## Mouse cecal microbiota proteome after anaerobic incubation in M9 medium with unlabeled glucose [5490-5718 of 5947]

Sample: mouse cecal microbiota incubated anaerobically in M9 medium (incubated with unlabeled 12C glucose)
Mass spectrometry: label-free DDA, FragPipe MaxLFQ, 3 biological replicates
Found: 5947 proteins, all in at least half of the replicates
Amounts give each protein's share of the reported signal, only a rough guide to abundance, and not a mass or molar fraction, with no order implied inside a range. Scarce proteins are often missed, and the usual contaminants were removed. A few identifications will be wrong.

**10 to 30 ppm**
{"Gene or accession": "MGYG000321743_00017", "Protein": "Phosphoribosylformylglycinamidine synthase"}
{"Gene or accession": "MGYG000321793_00628", "Protein": "V-type sodium ATPase subunit B"}
{"Gene or accession": "MGYG000321802_01220", "Protein": "Aspartokinase 3"}
{"Gene or accession": "MGYG000321803_03437", "Protein": "Endo-1,4-beta-xylanase A"}
{"Gene or accession": "MGYG000321811_00663", "Protein": "4-hydroxy-3-methylbut-2-en-1-yl diphosphate synthase (flavodoxin)"}
{"Gene or accession": "MGYG000321824_02617", "Protein": "50S ribosomal protein L14"}
{"Gene or accession": "MGYG000321825_00059", "Protein": "S-adenosylmethionine synthase"}
{"Gene or accession": "MGYG000321827_00190", "Protein": "50S ribosomal protein L14"}
{"Gene or accession": "MGYG000321856_00169", "Protein": "putative zinc-type alcohol dehydrogenase-like protein YdjJ"}
{"Gene or accession": "MGYG000321856_02959", "Protein": "hypothetical protein"}
{"Gene or accession": "MGYG000321856_03440", "Protein": "Serine hydroxymethyltransferase"}
{"Gene or accession": "MGYG000321866_01581", "Protein": "Pyruvate, phosphate dikinase"}
{"Gene or accession": "MGYG000321870_02924", "Protein": "Histidine--tRNA ligase"}
{"Gene or accession": "MGYG000321892_01707", "Protein": "60 kDa chaperonin"}
{"Gene or accession": "MGYG000321992_01357", "Protein": "hypothetical protein"}
{"Gene or accession": "MGYG000322053_02314", "Protein": "hypothetical protein"}
{"Gene or accession": "MGYG000322095_00811", "Protein": "Elongation factor Tu"}
{"Gene or accession": "MGYG000322168_01554", "Protein": "Chaperone protein HtpG"}
{"Gene or accession": "MGYG000322193_00731", "Protein": "Methionine-binding lipoprotein MetQ"}
{"Gene or accession": "MGYG000322238_01299", "Protein": "hypothetical protein"}
{"Gene or accession": "MGYG000322242_02937", "Protein": "Pyruvate, phosphate dikinase"}
{"Gene or accession": "MGYG000322280_02190", "Protein": "Glucose-6-phosphate isomerase B"}
{"Gene or accession": "MGYG000322388_00582", "Protein": "hypothetical protein"}
{"Gene or accession": "MGYG000322439_01913", "Protein": "Caffeyl-CoA reductase-Etf complex subunit CarE"}
{"Gene or accession": "MGYG000322455_00602", "Protein": "O-acetyl-L-homoserine sulfhydrylase"}
{"Gene or accession": "MGYG000322595_01774", "Protein": "PTS system glucose-specific EIICBA component"}
{"Gene or accession": "MGYG000322876_00235", "Protein": "Ketol-acid reductoisomerase (NADP(+))"}
{"Gene or accession": "MGYG000322929_01058", "Protein": "Glyceraldehyde-3-phosphate dehydrogenase A"}
{"Gene or accession": "MGYG000322933_02084", "Protein": "50S ribosomal protein L14"}
{"Gene or accession": "MGYG000322986_02293", "Protein": "Flagellin B"}
{"Gene or accession": "MGYG000323159_01477", "Protein": "hypothetical protein"}
{"Gene or accession": "MGYG000323159_01609", "Protein": "hypothetical protein"}
{"Gene or accession": "MGYG000323164_01285", "Protein": "Phosphoenolpyruvate carboxykinase (ATP)"}
{"Gene or accession": "MGYG000323183_00362", "Protein": "Fructose-bisphosphate aldolase"}
{"Gene or accession": "MGYG000323205_01439", "Protein": "Pyruvate:ferredoxin oxidoreductase"}
{"Gene or accession": "MGYG000323239_02650", "Protein": "hypothetical protein"}
{"Gene or accession": "MGYG000323297_01570", "Protein": "Elongation factor Tu"}
{"Gene or accession": "MGYG000323355_01898", "Protein": "50S ribosomal protein L2"}
{"Gene or accession": "MGYG000323513_00432", "Protein": "Fructose-bisphosphate aldolase"}
{"Gene or accession": "MGYG000323521_00628", "Protein": "Lysine--tRNA ligase, heat inducible"}
{"Gene or accession": "MGYG000323528_00050", "Protein": "Polyribonucleotide nucleotidyltransferase"}
{"Gene or accession": "MGYG000323599_00266", "Protein": "Phosphomannomutase/phosphoglucomutase"}
{"Gene or accession": "MGYG000323867_01877", "Protein": "30S ribosomal protein S10"}
{"Gene or accession": "MGYG000323940_01444", "Protein": "Chaperone protein DnaK"}
{"Gene or accession": "MGYG000323985_00822", "Protein": "Oxaloacetate decarboxylase alpha chain"}
{"Gene or accession": "MGYG000324138_02267", "Protein": "hypothetical protein"}
{"Gene or accession": "MGYG000324175_01260", "Protein": "Corrinoid/iron-sulfur protein small subunit"}
{"Gene or accession": "MGYG000324289_02518", "Protein": "Phosphoenolpyruvate carboxykinase (ATP)"}
{"Gene or accession": "MGYG000324300_01869", "Protein": "Uronate isomerase"}
{"Gene or accession": "MGYG000324341_03975", "Protein": "60 kDa chaperonin"}
{"Gene or accession": "MGYG000324451_01255", "Protein": "Methylmalonyl-CoA mutase large subunit"}
{"Gene or accession": "MGYG000324767_01632", "Protein": "hypothetical protein"}
{"Gene or accession": "MGYG000324768_00025", "Protein": "Phosphoenolpyruvate carboxykinase (ATP)"}
{"Gene or accession": "MGYG000324807_00458", "Protein": "putative 6-phospho-beta-glucosidase"}
{"Gene or accession": "MGYG000325116_01598", "Protein": "Oligopeptide-binding protein OppA"}
{"Gene or accession": "MGYG000325216_01681", "Protein": "2,3-bisphosphoglycerate-independent phosphoglycerate mutase"}
{"Gene or accession": "MGYG000325306_00223", "Protein": "2-oxoglutarate oxidoreductase subunit KorB"}
{"Gene or accession": "MGYG000325310_00206", "Protein": "Acetolactate synthase large subunit"}
{"Gene or accession": "MGYG000325315_00939", "Protein": "Thioredoxin"}
{"Gene or accession": "MGYG000325346_01166", "Protein": "Phosphoglucomutase"}
{"Gene or accession": "MGYG000325351_01366", "Protein": "Deoxyribose-phosphate aldolase"}
{"Gene or accession": "MGYG000325380_01771", "Protein": "2-methylcitrate synthase"}
{"Gene or accession": "MGYG000325446_01331", "Protein": "Mannonate dehydratase"}
{"Gene or accession": "MGYG000325455_02149", "Protein": "50S ribosomal protein L4"}
{"Gene or accession": "MGYG000325458_00599", "Protein": "Protein translocase subunit SecA"}
{"Gene or accession": "MGYG000325518_01665", "Protein": "Transketolase"}
{"Gene or accession": "MGYG000325570_00548", "Protein": "60 kDa chaperonin"}
{"Gene or accession": "MGYG000325597_00750", "Protein": ""}
{"Gene or accession": "MGYG000325648_01153", "Protein": "5-methylthioadenosine/S-adenosylhomocysteine deaminase"}
{"Gene or accession": "MGYG000325692_00020", "Protein": "Cysteine synthase"}
{"Gene or accession": "MGYG000325765_01022", "Protein": "50S ribosomal protein L18"}
{"Gene or accession": "MGYG000325834_00759", "Protein": "Macrolide export protein MacA"}
{"Gene or accession": "MGYG000325848_01423", "Protein": "Ferredoxin-dependent glutamate synthase 1"}
{"Gene or accession": "MGYG000326055_02005", "Protein": "Cysteine--tRNA ligase"}
{"Gene or accession": "MGYG000326088_00768", "Protein": "30S ribosomal protein S4"}
{"Gene or accession": "MGYG000326464_01244", "Protein": "Glucose-1-phosphate adenylyltransferase"}
{"Gene or accession": "MGYG000326881_01194", "Protein": "30S ribosomal protein S1"}
{"Gene or accession": "MGYG000326946_01395", "Protein": "Cytosol non-specific dipeptidase"}
{"Gene or accession": "MGYG000326946_02134", "Protein": "Aspartate/prephenate aminotransferase"}
{"Gene or accession": "MGYG000327192_00418", "Protein": "1,4-alpha-glucan branching enzyme GlgB"}
{"Gene or accession": "MGYG000327201_01150", "Protein": "Outer membrane protein 40"}
{"Gene or accession": "MGYG000327228_01588", "Protein": "Phosphoglycerate kinase"}
{"Gene or accession": "MGYG000327386_02487", "Protein": "DNA repair protein RadA"}
{"Gene or accession": "MGYG000327571_00984", "Protein": "Oxaloacetate decarboxylase alpha chain"}
{"Gene or accession": "MGYG000327779_00938", "Protein": "Ferredoxin-dependent glutamate synthase 1"}
{"Gene or accession": "MGYG000327811_01090", "Protein": "hypothetical protein"}
{"Gene or accession": "MGYG000327973_00384", "Protein": "30S ribosomal protein S7"}
{"Gene or accession": "MGYG000327973_01062", "Protein": "Dihydroxy-acid dehydratase"}
{"Gene or accession": "MGYG000328222_01545", "Protein": "ATP synthase subunit beta"}
{"Gene or accession": "MGYG000328257_01234", "Protein": "Acryloyl-CoA reductase electron transfer subunit gamma"}
{"Gene or accession": "MGYG000328397_02355", "Protein": "2,3-bisphosphoglycerate-independent phosphoglycerate mutase"}
{"Gene or accession": "MGYG000328455_01587", "Protein": "30S ribosomal protein S17"}
{"Gene or accession": "MGYG000328555_01262", "Protein": "Oligosaccharides import ATP-binding protein MsmX"}
{"Gene or accession": "MGYG000328621_00737", "Protein": "Glyceraldehyde-3-phosphate dehydrogenase A"}
{"Gene or accession": "MGYG000328745_04013", "Protein": "5,10-methylenetetrahydrofolate reductase"}
{"Gene or accession": "MGYG000328953_03243", "Protein": "Cell division protein FtsZ"}
{"Gene or accession": "MGYG000329204_01927", "Protein": "Acyl-CoA dehydrogenase, short-chain specific"}
{"Gene or accession": "MGYG000329272_02017", "Protein": "D-arabitol-phosphate dehydrogenase"}
{"Gene or accession": "MGYG000329873_00719", "Protein": "Acyl-CoA dehydrogenase, short-chain specific"}
{"Gene or accession": "MGYG000330403_00757", "Protein": "Choline trimethylamine-lyase"}
{"Gene or accession": "MGYG000330486_01067", "Protein": "Chaperone protein DnaJ"}
{"Gene or accession": "MGYG000330623_01790", "Protein": "NAD(P)-specific glutamate dehydrogenase"}
{"Gene or accession": "MGYG000330730_01124", "Protein": "Elongation factor Tu"}
{"Gene or accession": "MGYG000330735_01113", "Protein": "Triosephosphate isomerase"}
{"Gene or accession": "MGYG000330795_01351", "Protein": "Protein hit"}
{"Gene or accession": "MGYG000330882_03435", "Protein": "Hydroxylamine reductase"}
{"Gene or accession": "MGYG000331110_03807", "Protein": "Acetyl-coenzyme A carboxylase carboxyl transferase subunit beta, chloroplastic"}
{"Gene or accession": "MGYG000331201_01833", "Protein": "Fructokinase"}
{"Gene or accession": "MGYG000331239_01572", "Protein": "30S ribosomal protein S7"}
{"Gene or accession": "MGYG000331279_02666", "Protein": "50S ribosomal protein L17"}
{"Gene or accession": "MGYG000331283_02666", "Protein": "hypothetical protein"}
{"Gene or accession": "MGYG000331416_01161", "Protein": "Triosephosphate isomerase"}
{"Gene or accession": "MGYG000331749_02695", "Protein": "hypothetical protein"}
{"Gene or accession": "MGYG000331821_00063", "Protein": "Xylose isomerase"}
{"Gene or accession": "MGYG000331866_01365", "Protein": "Dipeptidyl carboxypeptidase"}
{"Gene or accession": "MGYG000333421_01404", "Protein": "UDP-glucose 6-dehydrogenase"}
{"Gene or accession": "MGYG000333752_01273", "Protein": "Vitamin B12 transporter BtuB"}
{"Gene or accession": "MGYG000334608_00454", "Protein": "2,3-dimethylmalate dehydratase large subunit"}
{"Gene or accession": "MGYG000335330_00870", "Protein": "Triosephosphate isomerase"}
{"Gene or accession": "MGYG000335947_00995", "Protein": "hypothetical protein"}
{"Gene or accession": "MGYG000336995_00219", "Protein": "Ferredoxin-dependent glutamate synthase 1"}
{"Gene or accession": "MGYG000337151_01997", "Protein": "Protein translocase subunit SecY"}
{"Gene or accession": "MGYG000337575_02004", "Protein": "hypothetical protein"}
{"Gene or accession": "MGYG000337978_01615", "Protein": "Starch-binding protein SusD"}
{"Gene or accession": "MGYG000338438_00725", "Protein": "UDP-3-O-acyl-N-acetylglucosamine deacetylase"}
{"Gene or accession": "MGYG000338564_00394", "Protein": "hypothetical protein"}
{"Gene or accession": "MGYG000339069_01003", "Protein": "Melibiose/raffinose/stachyose import permease protein MelD"}
{"Gene or accession": "MGYG000342122_01404", "Protein": "Aspartate carbamoyltransferase catalytic subunit"}
{"Gene or accession": "MGYG000342218_00363", "Protein": "GMP synthase [glutamine-hydrolyzing]"}
{"Gene or accession": "MGYG000343033_01547", "Protein": "UDP-N-acetylmuramoyl-L-alanyl-D-glutamate--2,6-diaminopimelate ligase"}
{"Gene or accession": "MGYG000344115_01052", "Protein": "hypothetical protein"}
{"Gene or accession": "MGYG000344505_01372", "Protein": "Glucose-1-phosphate adenylyltransferase"}
{"Gene or accession": "MGYG000345538_01083", "Protein": "Crotonobetainyl-CoA reductase"}
{"Gene or accession": "MGYG000345922_00057", "Protein": "Ribosome-recycling factor"}
{"Gene or accession": "MGYG000346631_00275", "Protein": "hypothetical protein"}
{"Gene or accession": "MGYG000347872_02591", "Protein": "Diaminopimelate decarboxylase"}
{"Gene or accession": "MGYG000349276_03103", "Protein": "50S ribosomal protein L17"}
{"Gene or accession": "MGYG000350479_01038", "Protein": "Vitamin B12 import ATP-binding protein BtuD"}
{"Gene or accession": "MGYG000352451_01196", "Protein": "Galactose/methyl galactoside import ATP-binding protein MglA"}
{"Gene or accession": "MGYG000353467_00873", "Protein": "30S ribosomal protein S6"}
{"Gene or accession": "MGYG000357105_01916", "Protein": "hypothetical protein"}
{"Gene or accession": "MGYG000361474_00889", "Protein": "hypothetical protein"}
{"Gene or accession": "MGYG000362592_01870", "Protein": "50S ribosomal protein L1"}
{"Gene or accession": "MGYG000363043_02778", "Protein": "Elongation factor Tu"}
{"Gene or accession": "MGYG000363073_00151", "Protein": "hypothetical protein"}
{"Gene or accession": "MGYG000364399_00346", "Protein": "ATP synthase gamma chain, sodium ion specific"}
{"Gene or accession": "MGYG000364521_01663", "Protein": "hypothetical protein"}
{"Gene or accession": "MGYG000365628_00588", "Protein": "DNA topoisomerase 1"}
{"Gene or accession": "MGYG000365628_00717", "Protein": "putative ABC transporter ATP-binding protein"}
{"Gene or accession": "MGYG000366203_00312", "Protein": "Elongation factor Tu"}
{"Gene or accession": "MGYG000367628_00310", "Protein": "Maltodextrin phosphorylase"}
{"Gene or accession": "MGYG000367911_01816", "Protein": "hypothetical protein"}
{"Gene or accession": "MGYG000370259_02071", "Protein": "Serine hydroxymethyltransferase"}
{"Gene or accession": "MGYG000372236_01216", "Protein": "Oxaloacetate decarboxylase alpha chain"}
{"Gene or accession": "MGYG000373209_03198", "Protein": "Oxaloacetate decarboxylase alpha chain"}
{"Gene or accession": "MGYG000374951_01621", "Protein": "50S ribosomal protein L1"}
{"Gene or accession": "MGYG000379267_00455", "Protein": "TonB-dependent receptor P39"}
{"Gene or accession": "MGYG000379832_02615", "Protein": "hypothetical protein"}
{"Gene or accession": "MGYG000381053_00672", "Protein": "Methyl-accepting chemotaxis protein III"}
{"Gene or accession": "MGYG000381335_02013", "Protein": "Tryptophan synthase beta chain"}
{"Gene or accession": "MGYG000381552_00275", "Protein": "Iron-sulfur cluster assembly scaffold protein IscU"}
{"Gene or accession": "MGYG000381803_00795", "Protein": "Cellobiose phosphorylase"}
{"Gene or accession": "MGYG000383909_00407", "Protein": "hypothetical protein"}
{"Gene or accession": "MGYG000384369_03275", "Protein": "hypothetical protein"}
{"Gene or accession": "MGYG000384380_01201", "Protein": "Chaperone protein DnaK"}
{"Gene or accession": "MGYG000384383_01351", "Protein": "hypothetical protein"}
{"Gene or accession": "MGYG000384814_00224", "Protein": "hypothetical protein"}
{"Gene or accession": "MGYG000387153_00947", "Protein": "Histidinol dehydrogenase"}
{"Gene or accession": "MGYG000389230_00540", "Protein": "hypothetical protein"}
{"Gene or accession": "MGYG000391305_01964", "Protein": "hypothetical protein"}
{"Gene or accession": "MGYG000391738_01555", "Protein": "3D-(3,5/4)-trihydroxycyclohexane-1,2-dione hydrolase"}
{"Gene or accession": "MGYG000392601_02063", "Protein": "2,3-bisphosphoglycerate-independent phosphoglycerate mutase"}
{"Gene or accession": "MGYG000392788_01587", "Protein": "hypothetical protein"}
{"Gene or accession": "MGYG000393450_01292", "Protein": "hypothetical protein"}
{"Gene or accession": "MGYG000393773_01783", "Protein": "Fructose-bisphosphate aldolase"}
{"Gene or accession": "MGYG000394021_00017", "Protein": "30S ribosomal protein S8"}
{"Gene or accession": "MGYG000396221_00810", "Protein": "Multidrug resistance protein MdtC"}
{"Gene or accession": "MGYG000397387_01857", "Protein": "Chaperone protein DnaK"}
{"Gene or accession": "MGYG000398417_00968", "Protein": "Pyruvate:ferredoxin oxidoreductase"}
{"Gene or accession": "MGYG000401066_00737", "Protein": "Formate acetyltransferase"}
{"Gene or accession": "MGYG000407455_00852", "Protein": "hypothetical protein"}
{"Gene or accession": "MGYG000410251_00079", "Protein": "Elongation factor Tu"}
{"Gene or accession": "MGYG000410423_00614", "Protein": "V-type sodium ATPase subunit B"}
{"Gene or accession": "MGYG000410739_00041", "Protein": "50S ribosomal protein L14"}
{"Gene or accession": "MGYG000410954_02114", "Protein": "Bifunctional purine biosynthesis protein PurH"}
{"Gene or accession": "MGYG000411193_01585", "Protein": "Acetate kinase"}
{"Gene or accession": "MGYG000411540_00384", "Protein": "NAD-specific glutamate dehydrogenase"}
{"Gene or accession": "MGYG000411610_02017", "Protein": "Formate--tetrahydrofolate ligase"}
{"Gene or accession": "MGYG000419929_00211", "Protein": "60 kDa chaperonin"}
{"Gene or accession": "MGYG000421604_01987", "Protein": "50S ribosomal protein L13"}
{"Gene or accession": "MGYG000424887_01942", "Protein": "NADP-reducing hydrogenase subunit HndC"}
{"Gene or accession": "MGYG000427152_00676", "Protein": "hypothetical protein"}
{"Gene or accession": "MGYG000427443_00921", "Protein": "putative protein"}
{"Gene or accession": "MGYG000428517_00363", "Protein": "Nitric oxide reductase"}
{"Gene or accession": "MGYG000430215_01671", "Protein": "Pyruvate, phosphate dikinase"}
{"Gene or accession": "MGYG000430406_00087", "Protein": "Oligosaccharides import ATP-binding protein MsmX"}
{"Gene or accession": "MGYG000432635_00714", "Protein": "putative FKBP-type peptidyl-prolyl cis-trans isomerase FkpA"}
{"Gene or accession": "MGYG000434146_00632", "Protein": "O-acetylserine sulfhydrylase"}
{"Gene or accession": "Tmt1a", "Protein": "Thiol methyltransferase 1A1"}

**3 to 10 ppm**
{"Id": "MGYG000322727_01511", "Protein name": "Aldehyde-alcohol dehydrogenase"}
{"Id": "MGYG000322902_00086", "Protein name": "hypothetical protein"}
{"Id": "MGYG000323086_00833", "Protein name": "TonB-dependent receptor P3"}
{"Id": "MGYG000323405_01486", "Protein name": "Protein translocase subunit SecA"}
{"Id": "MGYG000323511_00601", "Protein name": "Aldehyde-alcohol dehydrogenase"}
{"Id": "MGYG000323552_01619", "Protein name": "hypothetical protein"}
{"Id": "MGYG000323576_00925", "Protein name": "Methionine synthase"}
{"Id": "MGYG000324666_02726", "Protein name": "Phosphoenolpyruvate carboxykinase (ATP)"}
{"Id": "MGYG000325648_03262", "Protein name": "Putative aminotransferase/MSMEI_6121"}
{"Id": "MGYG000325700_00921", "Protein name": "2-dehydro-3-deoxygluconokinase"}
{"Id": "MGYG000325798_00194", "Protein name": "Methionine--tRNA ligase"}
{"Id": "MGYG000326988_03426", "Protein name": "30S ribosomal protein S6"}
{"Id": "MGYG000327388_00324", "Protein name": "hypothetical protein"}
{"Id": "MGYG000327961_01596", "Protein name": "GMP synthase [glutamine-hydrolyzing]"}
{"Id": "MGYG000328544_02049", "Protein name": "hypothetical protein"}
{"Id": "MGYG000329544_03078", "Protein name": "hypothetical protein"}
{"Id": "MGYG000330227_00540", "Protein name": "hypothetical protein"}
{"Id": "MGYG000330613_02745", "Protein name": "hypothetical protein"}
{"Id": "MGYG000337208_00556", "Protein name": "hypothetical protein"}
{"Id": "MGYG000340362_02430", "Protein name": "Phosphoribosylformylglycinamidine synthase"}
{"Id": "MGYG000343673_02872", "Protein name": "Orotidine 5'-phosphate decarboxylase"}
{"Id": "MGYG000346297_02254", "Protein name": "50S ribosomal protein L4"}
{"Id": "MGYG000356722_00403", "Protein name": "Adenylate kinase"}
{"Id": "MGYG000363381_00083", "Protein name": "Trigger factor"}
{"Id": "MGYG000366786_01380", "Protein name": "4-hydroxy-tetrahydrodipicolinate synthase"}
{"Id": "MGYG000373121_02485", "Protein name": "Aldehyde-alcohol dehydrogenase"}
{"Id": "MGYG000388452_00809", "Protein name": "2,3-bisphosphoglycerate-independent phosphoglycerate mutase"}
{"Id": "MGYG000391569_04359", "Protein name": "50S ribosomal protein L11"}
{"Id": "MGYG000403847_00847", "Protein name": "ATP-dependent 6-phosphofructokinase"}
{"Id": "MGYG000419517_03679", "Protein name": "Glucose-1-phosphate adenylyltransferase"}